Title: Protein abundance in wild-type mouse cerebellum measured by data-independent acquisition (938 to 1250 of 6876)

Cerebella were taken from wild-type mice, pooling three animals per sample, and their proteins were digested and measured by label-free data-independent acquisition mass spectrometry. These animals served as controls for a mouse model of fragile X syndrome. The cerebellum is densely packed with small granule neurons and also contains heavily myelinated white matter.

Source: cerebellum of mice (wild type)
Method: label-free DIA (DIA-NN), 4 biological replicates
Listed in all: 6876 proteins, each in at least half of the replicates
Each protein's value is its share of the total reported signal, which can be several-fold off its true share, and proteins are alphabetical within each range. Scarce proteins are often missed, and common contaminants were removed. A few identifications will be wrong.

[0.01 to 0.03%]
Phosphatidylserine lipase ABHD16A (Abhd16a)
Abl interactor 1 (Abi1)
3-ketoacyl-CoA thiolase A, peroxisomal (Acaa1a)
Medium-chain specific acyl-CoA dehydrogenase, mitochondrial (Acadm)
Cytoplasmic aconitate hydratase (Aco1)
Long-chain-fatty-acid--CoA ligase 6 (Acsl6)
Alpha-actinin-4 (Actn4)
Beta-centractin (Actr1b)
Disintegrin and metalloproteinase domain-containing protein 22 (Adam22)
Beta-adducin (Add2)
Adenosine kinase (Adk)
Adenosylhomocysteinase (Ahcy)
AHNAK nucleoprotein (desmoyokin) (Ahnak)
Apoptosis-inducing factor 1, mitochondrial (Aifm1)
Aminoacyl tRNA synthase complex-interacting multifunctional protein 2 (Aimp2)
Delta-1-pyrroline-5-carboxylate dehydrogenase, mitochondrial (Aldh4a1)
Alpha-aminoadipic semialdehyde dehydrogenase (Aldh7a1)
APC membrane recruitment protein 2 (Amer2)
Ankyrin-1 (Ank1)
Acidic leucine-rich nuclear phosphoprotein 32 family member E (Anp32e)
AP-1 complex subunit gamma-1 (Ap1g1)
AP-1 complex subunit mu-1 (Ap1m1)
AP-3 complex subunit delta-1 (Ap3d1)
Apolipoprotein A-I (Apoa1)
ADP-ribosylation factor 6 (Arf6)
ADP-ribosylation factor GTPase-activating protein 1 (Arfgap1)
Arginine and glutamate-rich protein 1 (Arglu1)
Actin-related protein 2/3 complex subunit 5 (Arpc5)
Outer mitochondrial transmembrane helix translocase (Atad1)
V-type proton ATPase subunit F (Atp6v1f)
V-type proton ATPase subunit G 1 (Atp6v1g1)
BAR/IMD domain-containing adapter protein 2 (Baiap2)
Barrier-to-autointegration factor (Banf1)
Bcl-2-associated transcription factor 1 (Bclaf1)
BTB/POZ domain-containing protein 17 (Btbd17)
eIF5-mimic protein 2 (Bzw1)
Complement component 1 Q subcomponent-binding protein, mitochondrial (C1qbp)
Voltage-dependent calcium channel subunit alpha-2/delta-2 (Cacna2d2)
Cell adhesion molecule 2 (Cadm2)
Calcium-dependent secretion activator 2 (Cadps2)
Calcium/calmodulin-dependent protein kinase type II subunit gamma (Camk2g)
Adenylyl cyclase-associated protein 1 (Cap1)
Adenylyl cyclase-associated protein 2 (Cap2)
Calpain-2 catalytic subunit (Capn2)
F-actin-capping protein subunit alpha-1 (Capza1)
Caveolae-associated protein 1 (Cavin1)
Cell division cycle and apoptosis regulator protein 1 (Ccar1)
Cell cycle and apoptosis regulator protein 2 (Ccar2)
Cyclin-dependent kinase inhibitor 1B (Cdkn1b)
Phosphatidate cytidylyltransferase 2 (Cds2)
Protein CDV3 (Cdv3)
Centromere protein V (Cenpv)
Centrosomal protein of 76 kDa (Cep76)
Neural cell adhesion molecule L1-like protein (Chl1)
Beta-chimaerin (Chn2)
Cytoskeleton-associated protein 4 (Ckap4)
Cytoskeleton-associated protein 5 (Ckap5)
CLIP-associating protein 2 (Clasp2)
Chloride intracellular channel protein 4 (Clic4)
Contactin-2 (Cntn2)
Coatomer subunit alpha (Copa)
Coatomer subunit beta' (Copb2)
COP9 signalosome complex subunit 6 (Cops6)
Coronin-1A (Coro1a)
Coronin-2B (Coro2b)
Cystatin-C (Cst3)
Catenin beta-1 (Ctnnb1)
Cathepsin B (Ctsb)
Cullin-5 (Cul5)
Coxsackievirus and adenovirus receptor homolog (Cxadr)
Cytochrome b5 type B (Cyb5b)
NADH-cytochrome b5 reductase 3 (Cyb5r3)
Diacylglycerol lipase-alpha (Dagla)
Drebrin-like protein (Dbnl)
Dephospho-CoA kinase domain-containing protein (Dcakd)
m7GpppX diphosphatase (Dcps)
Dynactin subunit 1 (Dctn1)
Dynactin subunit 3 (Dctn3)
DNA damage-binding protein 1 (Ddb1)
ATP-dependent RNA helicase DDX1 (Ddx1)
ATP-dependent RNA helicase DDX3Y (Ddx3y/Ddx3x)
Protein DEK (Dek)
ATP-dependent RNA helicase DHX15 (Dhx15)
Disks large homolog 4 (Dlg4)
DmX-like protein 2 (Dmxl2)
DnaJ homolog subfamily C member 5 (Dnajc5)
Dedicator of cytokinesis protein 9 (Dock9)
Dystonin (Dst)
Dystrobrevin alpha (Dtna)
Enoyl-CoA hydratase domain-containing protein 2, mitochondrial (Echdc2)
Enoyl-CoA delta isomerase 1, mitochondrial (Eci1)
Enoyl-CoA delta isomerase 2 (Eci2)
Eukaryotic translation initiation factor 2 subunit 1 (Eif2s1)
Eukaryotic translation initiation factor 2 subunit 3, X-linked (Eif2s3x)
Eukaryotic initiation factor 4A-I (Eif4a1)
Eukaryotic initiation factor 4A-II (Eif4a2)
Echinoderm microtubule-associated protein-like 5 (Eml5)
Enolase-phosphatase E1 (Enoph1)
Bifunctional glutamate/proline--tRNA ligase (Eprs1)
Epidermal growth factor receptor kinase substrate 8-like protein 2 (Eps8l2)
Enhancer of rudimentary homolog (Erh)
Electron transfer flavoprotein-ubiquinone oxidoreductase, mitochondrial (Etfdh)
RNA-binding protein EWS (Ewsr1)
Oxaloacetate tautomerase Fahd2a, mitochondrial (Fahd2a)
Protein FAM114A2 (Fam114a2)
Phenylalanine--tRNA ligase beta subunit (Farsb)
Fascin (Fscn1)
Far upstream element (FUSE)-binding protein 3 (Fubp3)
FUN14 domain-containing protein 2 (Fundc2)
Ras GTPase-activating protein-binding protein 2 (G3bp2)
Glucose-6-phosphate 1-dehydrogenase X (G6pdx)
Gamma-aminobutyric acid receptor-associated protein-like 2 (Gabarapl2)
Gamma-aminobutyric acid receptor subunit alpha-2 (Gabra2/Gabra1)
Gamma-aminobutyric acid receptor subunit alpha-6 (Gabra6)
Glycine--tRNA ligase (Gars1)
Trifunctional purine biosynthetic protein adenosine-3 (Gart)
Glutamate--cysteine ligase regulatory subunit (Gclm)
Ganglioside-induced differentiation-associated protein 1 (Gdap1)
Glycolipid transfer protein (Gltp)
Cytokine-like nuclear factor N-PAC (Glyr1)
Glia maturation factor beta (Gmfb)
Guanine nucleotide-binding protein G(s) subunit alpha isoforms XLas (Gnas)
Guanine nucleotide-binding protein G(I)/G(S)/G(O) subunit gamma-5 (Gng5)
Glycerol-3-phosphate dehydrogenase 1-like protein (Gpd1l)
Gephyrin (Gphn)
Metabotropic glycine receptor (Gpr158)
COP9 signalosome complex subunit 1 (Gps1)
Glyoxylate reductase/hydroxypyruvate reductase (Grhpr)
Beta-adrenergic receptor kinase 1 (Grk2)
Histone H1.2 (H1-2)
Very-long-chain (3R)-3-hydroxyacyl-CoA dehydratase 3 (Hacd3)
Host cell factor 1 (Hcfc1)
Hepatoma-derived growth factor-related protein 3 (Hdgfl3)
Haloacid dehalogenase-like hydrolase domain-containing protein 2 (Hdhd2)
Vigilin (Hdlbp)
High mobility group protein HMG-I/HMG-Y (Hmga1)
Hydroxymethylglutaryl-CoA synthase, cytoplasmic (Hmgcs1)
Heterogeneous nuclear ribonucleoprotein H (Hnrnph1)
Very-long-chain 3-oxoacyl-CoA reductase (Hsd17b12)
Heat shock protein 105 kDa (Hsph1)
Hypoxia up-regulated protein 1 (Hyou1)
Insulin-degrading enzyme (Ide)
Interleukin enhancer-binding factor 3 (Ilf3)
Inositol polyphosphate-4-phosphatase type I A (Inpp4a)
ATP-sensitive inward rectifier potassium channel 10 (Kcnj10)
Alpha-ketoglutarate dehydrogenase component 4 (Kgd4)
Kinesin-1 heavy chain (Kif5b)
Kinesin light chain 1 (Klc1)
Vesicular integral-membrane protein VIP36 (Lman2)
Lon protease homolog, mitochondrial (Lonp1)
U6 snRNA-associated Sm-like protein LSm3 (Lsm3)
U6 snRNA-associated Sm-like protein LSm6 (Lsm6)
Leukotriene A-4 hydrolase (Lta4h)
Acyl-protein thioesterase 1 (Lypla1)
Acyl-protein thioesterase 2 (Lypla2)
Cation-dependent mannose-6-phosphate receptor (M6pr)
Protein mago nashi homolog (Magoh/Magohb)
MAP7 domain-containing protein 1 (Map7d1)
Mitogen-activated protein kinase 3 (Mapk3)
Microtubule-associated protein RP/EB family member 1 (Mapre1)
Microtubule-associated protein RP/EB family member 2 (Mapre2)
S-adenosylmethionine synthase isoform type-2 (Mat2a)
Methyl-CpG-binding protein 2 (Mecp2)
MAGUK p55 subfamily member 2 (Mpp2)
MAGUK p55 subfamily member 3 (Mpp3)
Large ribosomal subunit protein bL9m (Mrpl9)
Mitochondrial peptide methionine sulfoxide reductase (Msra)
Mitochondrial amidoxime reducing component 2 (Mtarc2)
Protein LYRIC (Mtdh)
Protein MTSS 1 (Mtss1)
Metaxin-1 (Mtx1)
Myosin-9 (Myh9)
Myosin light polypeptide 6 (Myl6)
N-acetylneuraminate-9-phosphate synthase (Nans)
Asparagine--tRNA ligase, cytoplasmic (Nars1)
SH2/SH3 adapter protein Nck1 (Nck1)
NADH dehydrogenase [ubiquinone] 1 beta subcomplex subunit 1 (Ndufb1)
NADH dehydrogenase [ubiquinone] iron-sulfur protein 2, mitochondrial (Ndufs2)
Protein NipSnap homolog 2 (Nipsnap2)
Nuclear transport factor 2 (Nutf2)
OCIA domain-containing protein 1 (Ociad1)
UDP-N-acetylglucosamine--peptide N-acetylglucosaminyltransferase 110 kDa subunit (Ogt)
Opioid-binding protein/cell adhesion molecule-like (Opcml)
Bifunctional phosphoribosylaminoimidazole carboxylase/phosphoribosylaminoimidazole succinocarboxamide synthetase (Paics)
Serine/threonine-protein kinase PAK 2 (Pak2)
Protein PALS2 (Pals2)
Propionyl-CoA carboxylase alpha chain, mitochondrial (Pcca)
28 kDa heat- and acid-stable phosphoprotein (Pdap1)
Programmed cell death protein 10 (Pdcd10)
Programmed cell death 6-interacting protein (Pdcd6ip)
Protein disulfide-isomerase A4 (Pdia4)
Protein disulfide-isomerase A6 (Pdia6)
ATP-dependent 6-phosphofructokinase, liver type (Pfkl)
Glucose 1,6-bisphosphate synthase (Pgm2l1)
Phosphatidylinositol 5-phosphate 4-kinase type-2 alpha (Pip4k2a)
Phosphatidylinositol 4-phosphate 5-kinase type-1 gamma (Pip5k1c)
Membrane-associated phosphatidylinositol transfer protein 1 (Pitpnm1)
Phospholipase A-2-activating protein (Plaa)
1-phosphatidylinositol 4,5-bisphosphate phosphodiesterase (Plcb4)
Plectin (Plec)
Protein phosphatase methylesterase 1 (Ppme1)
Serine/threonine-protein phosphatase PP1-beta catalytic subunit (Ppp1cb)
Serine/threonine-protein phosphatase 2A 56 kDa regulatory subunit epsilon isoform (Ppp2r5e)
Prolyl endopeptidase-like (Prepl)
cAMP-dependent protein kinase type I-alpha regulatory subunit (Prkar1a)
cAMP-dependent protein kinase type II-alpha regulatory subunit (Prkar2a)
Glucosidase 2 subunit beta (Prkcsh)
Protein arginine N-methyltransferase 1 (Prmt1)
Protein prune homolog 2 (Prune2)
Prostamide/prostaglandin F synthase (Prxl2b)
Phosphoserine aminotransferase (Psat1)
Proteasome subunit beta type-5 (Psmb5)
26S proteasome regulatory subunit 7 (Psmc2)
26S proteasome regulatory subunit 6B (Psmc4)
26S proteasome regulatory subunit 8 (Psmc5)
26S proteasome regulatory subunit 10B (Psmc6)
26S proteasome non-ATPase regulatory subunit 11 (Psmd11)
26S proteasome non-ATPase regulatory subunit 13 (Psmd13)
26S proteasome non-ATPase regulatory subunit 14 (Psmd14)
26S proteasome non-ATPase regulatory subunit 3 (Psmd3)
26S proteasome non-ATPase regulatory subunit 5 (Psmd5)
26S proteasome non-ATPase regulatory subunit 7 (Psmd7)
26S proteasome non-ATPase regulatory subunit 8 (Psmd8)
Tyrosine-protein phosphatase non-receptor type 11 (Ptpn11)
Poly(U)-binding-splicing factor PUF60 (Puf60)
Ras-related protein Rab-3C (Rab3c)
Ras-related protein Rab-5A (Rab5a)
Ras-related protein Rab-6A (Rab6a)
RNA-binding protein 14 (Rbm14)
RNA-binding protein 27 (Rbm27)
RNA-binding protein 8A (Rbm8a)
Receptor expression-enhancing protein 5 (Reep5)
Regulator of G-protein signaling 8 (Rgs8)
Mitochondrial Rho GTPase 1 (Rhot1)
Ribonuclease inhibitor (Rnh1)
RNA-binding protein with serine-rich domain 1 (Rnps1)
Protein rogdi homolog (Rogdi)
Large ribosomal subunit protein eL21 (Rpl21)
Large ribosomal subunit protein eL29 (Rpl29)
Large ribosomal subunit protein eL36 (Rpl36)
Small ribosomal subunit protein uS12 (Rps23)
Small ribosomal subunit protein eS24 (Rps24)
Small ribosomal subunit protein eS27 (Rps27/Rps27l)
Small ribosomal subunit protein uS7 (Rps5)
Ribosomal protein S6 kinase alpha-1 (Rps6ka1)
RNA-splicing ligase RtcB homolog (Rtcb)
Phosphatidylinositol-3-phosphatase SAC1 (Sacm1l)
Scaffold attachment factor B1 (Safb)
Secretory carrier-associated membrane protein 1 (Scamp1)
Saccharopine dehydrogenase-like oxidoreductase (Sccpdh)
Vesicle-trafficking protein SEC22b (Sec22b)
Protein transport protein Sec23A (Sec23a)
Protein transport protein Sec31A (Sec31a)
Selenoprotein M (Selenom)
Septin-6 (Septin6)
Septin-9 (Septin9)
Protein SET (Set)
Splicing factor 3B subunit 1 (Sf3b1)
Splicing factor 3B subunit 3 (Sf3b3)
SH3 and multiple ankyrin repeat domains protein 1 (Shank1)
Signal-induced proliferation-associated 1-like protein 3 (Sipa1l3)
Mitochondrial carnitine/acylcarnitine carrier protein (Slc25a20)
Mitochondrial adenyl nucleotide antiporter SLC25A25 (Slc25a25)
Gamma-synuclein (Sncg)
Staphylococcal nuclease domain-containing protein 1 (Snd1)
U1 small nuclear ribonucleoprotein A (Snrpa)
U2 small nuclear ribonucleoprotein A' (Snrpa1)
Small nuclear ribonucleoprotein Sm D2 (Snrpd2)
NHP2-like protein 1 (Snu13)
Sorting nexin-12 (Snx12)
Sorting nexin-27 (Snx27)
Protein SON (Son)
SPARC (Sparc)
SRC kinase signaling inhibitor 1 (Srcin1)
SLIT-ROBO Rho GTPase-activating protein 2 (Srgap2)
Spermidine synthase (Srm)
Serrate RNA effector molecule homolog (Srrt)
Serine-threonine kinase receptor-associated protein (Strap)
Syntaxin-7 (Stx7)
Tubulin-folding cofactor B (Tbcb)
Talin-2 (Tln2)
Transmembrane protein 11, mitochondrial (Tmem11)
Transmembrane protein 163 (Tmem163)
Transmembrane protein 33 (Tmem33)
Transmembrane protein 65 (Tmem65)
Tropomodulin-2 (Tmod2)
Thioredoxin-related transmembrane protein 2 (Tmx2)
Protein disulfide-isomerase TMX3 (Tmx3)
TOM1-like protein 2 (Tom1l2)
DNA topoisomerase 1 (Top1)
Tumor protein D54 (Tpd52l2)
Tubulin polymerization-promoting protein family member 3 (Tppp3)
Heat shock protein 75 kDa, mitochondrial (Trap1)
Protein tweety homolog 1 (Ttyh1)
Thioredoxin domain-containing protein 12 (Txndc12)
Thioredoxin-like protein 1 (Txnl1)
Thioredoxin reductase 1, cytoplasmic (Txnrd1)
SUMO-activating enzyme subunit 2 (Uba2)
Ubiquilin-2 (Ubqln2)
Ubiquitin carboxyl-terminal hydrolase isozyme L3 (Uchl3)
Ubiquitin-fold modifier 1 (Ufm1)
UTP--glucose-1-phosphate uridylyltransferase (Ugp2)
General vesicular transport factor p115 (Uso1)
Ubiquitin carboxyl-terminal hydrolase 14 (Usp14)
Vesicle-associated membrane protein 2 (Vamp2)
Versican core protein (Vcan)
Vacuolar protein sorting-associated protein 26A (Vps26a)
Vacuolar protein sorting-associated protein VTA1 homolog (Vta1)
WW domain-binding protein 2 (Wbp2)
WD repeat-containing protein 82 (Wdr82)
Serine/threonine-protein kinase WNK1 (Wnk1)
Tyrosine--tRNA ligase, cytoplasmic (Yars1)
Zinc finger C2HC domain-containing protein 1A (Zc2hc1a)